Title: Proximity partners of the PKA catalytic subunit Tpk1 in budding yeast (TurboID)

Baker's yeast has three catalytic subunits of cAMP-dependent protein kinase (PKA): the paralogs Tpk1 and Tpk3 and the more divergent Tpk2. Here Tpk1 was tagged at its C-terminus with the TurboID biotin ligase. Cells grown in glucose were given biotin so that proteins near the kinase became biotinylated. These proteins were then captured on streptavidin beads and compared with captures from untagged wild-type cells, which show background binding and naturally biotinylated proteins.

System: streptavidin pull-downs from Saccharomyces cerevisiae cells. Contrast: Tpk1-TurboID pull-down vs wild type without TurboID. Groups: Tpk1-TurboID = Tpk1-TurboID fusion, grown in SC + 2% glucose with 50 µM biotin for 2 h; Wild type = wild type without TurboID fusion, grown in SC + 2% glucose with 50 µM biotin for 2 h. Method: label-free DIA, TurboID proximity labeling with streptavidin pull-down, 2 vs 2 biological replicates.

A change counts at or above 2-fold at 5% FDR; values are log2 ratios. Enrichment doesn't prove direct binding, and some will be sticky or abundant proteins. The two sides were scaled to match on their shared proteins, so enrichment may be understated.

Of 2886 proteins tested, 30 were enriched.

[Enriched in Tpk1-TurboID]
BCY1 (cAMP-dependent protein kinase regulatory subunit): +5.1, 2/2 agree; AIM21 (Altered inheritance of mitochondria protein 21): +4.0, 2/2 agree; RPL29 (Large ribosomal subunit protein eL29): +3.9, 2/2 agree; CWC15 (Pre-mRNA-splicing factor CWC15): +3.5, 2/2 agree; CWC25 (Pre-mRNA-splicing factor CWC25): +2.9, 2/2 agree; PDS1 (Securin): +2.6, 2/2 agree; AZF1 (Transcription factor AZF1): +2.5, 2/2 agree; HPC2 (Histone promoter control protein 2): +2.4, 2/2 agree; PMU1 (Probable phosphoglycerate mutase PMU1): +2.4, 2/2 agree; BSP1 (F-actin capping regulator BSP1): +2.3, 2/2 agree; MSN2 (Zinc finger protein MSN2): +2.3, 2/2 agree; SLU7 (Pre-mRNA-splicing factor SLU7): +2.3, 2/2 agree; CBF1 (Centromere-binding protein 1): +2.2, 2/2 agree; IGO2 (mRNA stability protein IGO2): +2.1, 2/2 agree; YER034W (Uncharacterized protein YER034W): +2.1, 2/2 agree; GLC8 (Protein GLC8): +1.9, 2/2 agree; YNL208W (Uncharacterized protein YNL208W): +1.8, 2/2 agree; SLK19 (Kinetochore protein SLK19): +1.8, 2/2 agree; PIG2 (GSY2-interacting protein PIG2): +1.8, 2/2 agree; TRX2 (Thioredoxin-2): +1.8, 2/2 agree; SOK2 (Protein SOK2): +1.7, 2/2 agree; RSA1 (Ribosome assembly 1 protein): +1.7, 2/2 agree; IGO1 (mRNA stability protein IGO1): +1.5, 2/2 agree; YPL247C (WD repeat-containing protein YPL247C): +1.5, 2/2 agree; MSN4 (Zinc finger protein MSN4): +1.4, 2/2 agree; PIR1 (Cell wall mannoprotein PIR1): +1.4, 2/2 agree; ENT2 (Epsin-2): +1.3, 2/2 agree.
NET1 (Nucleolar protein NET1): +1.2, 2/2 agree; ICS2 (Increased copper sensitivity protein 2): +1.1, 2/2 agree; DDR48 (Stress protein DDR48): +1.1, 2/2 agree.

The strongest enrichment is the PKA regulatory subunit Bcy1, which holds the catalytic subunits inactive until cAMP binds. Several known PKA targets and glucose-responsive regulators follow, including the stress transcription factors Msn2 and Msn4, Sok2, Azf1 and the Igo1/Igo2 proteins. Proximity labelling marks neighbours as well as direct binders, so an enriched protein need not touch the kinase.